Title: VIP – VIP peptides, Homo sapiens

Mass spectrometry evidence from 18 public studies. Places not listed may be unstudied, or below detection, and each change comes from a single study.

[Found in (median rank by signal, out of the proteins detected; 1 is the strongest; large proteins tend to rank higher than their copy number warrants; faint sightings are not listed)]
- jejunum | rank 81 of 160 (1 study)
- SK-N-BE(2) cells | rank 1000 of 7600 (1 study)
- cerebrospinal fluid | rank 760 of 1200 (2 studies, 610 to 910)
- colorectal tumor | rank 2200 of 8000 (2 studies, 2000 to 2500)
- ascending colon | rank 1300 of 2300 (1 study)
- colon | rank 2000 of 4500 (4 studies, 1200 to 3300)
- colon mucosa | rank 1800 of 3100 (2 studies, 1700 to 1900)
- colon goblet cells | rank 2800 of 6800 (1 study)
- KCNR cells | rank 3700 of 8700 (1 study)
- MAST109 cells | rank 4300 of 8700 (1 study)
- SK-N-SH cells (Homo sapiens with Severe acute respiratory syndrome coronavirus 2) | rank 3200 of 4600 (1 study)
- Mast97 cells | rank 5300 of 8700 (1 study)

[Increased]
- human NB1 neuroblastoma cells | ALKAL2 (24 h) vs untreated | 4.6-fold (n=2)
- human SH-SY5Y neuroblastoma cells | retinoic acid in 10% FBS for 6 days vs undifferentiated | 12-fold (n=3)
- human SH-SY5Y neuroblastoma cells | retinoic acid then retinoic acid plus TPA in 10% FBS for 6 days vs undifferentiated | 23-fold (n=3)
- human SH-SY5Y neuroblastoma cells | retinoic acid in 3% FBS for 6 days vs undifferentiated | 4.1-fold (n=3)
- human SH-SY5Y neuroblastoma cells | retinoic acid then retinoic acid plus TPA in 3% FBS for 6 days vs undifferentiated | 19-fold (n=3)

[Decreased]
- colorectal adenocarcinoma tissue of colorectal cancer patients vs colonic mucosa of colorectal cancer patients | colorectal adenocarcinoma vs matched benign colonic mucosa | 2.9-fold (n=15)
- human NB1 neuroblastoma cells | ALKAL2 with lorlatinib vs ALKAL2 alone, 24 h | 11-fold (n=2)
- human SH-SY5Y neuroblastoma cells | 3% FBS vs 10% FBS, both with retinoic acid for 6 days | 2.9-fold (n=3)